Cer 42:2

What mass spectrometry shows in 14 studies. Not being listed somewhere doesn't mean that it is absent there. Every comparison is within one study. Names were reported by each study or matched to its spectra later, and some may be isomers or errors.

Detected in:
* blood plasma (Homo sapiens); 4 studies
* duodenum (Canis lupus familiaris); 1 study
* ileum (Canis lupus familiaris); 1 study
* colon (Canis lupus familiaris); 1 study
* rectum (Canis lupus familiaris); 1 study
* urine (Homo sapiens); 1 study
* kidney (Homo sapiens); 1 study
* bronchoalveolar lavage fluid (Homo sapiens); 1 study
* K562 cells (Homo sapiens); 1 study
* liver (Homo sapiens); 1 study
* Hep3B cells (Homo sapiens); 1 study
* juvenile whole animal (Metacarcinus magister); 1 study
* lung airways (Mus musculus); 1 study
* blood serum (Mus musculus); 1 study
* blood serum (Mus musculus with Toxoplasma gondii); 1 study

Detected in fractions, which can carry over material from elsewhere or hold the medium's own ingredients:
* culture medium (Cricetulus griseus); 1 study

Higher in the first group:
* human urine; minimal change disease vs healthy: 1.8-fold (n=10)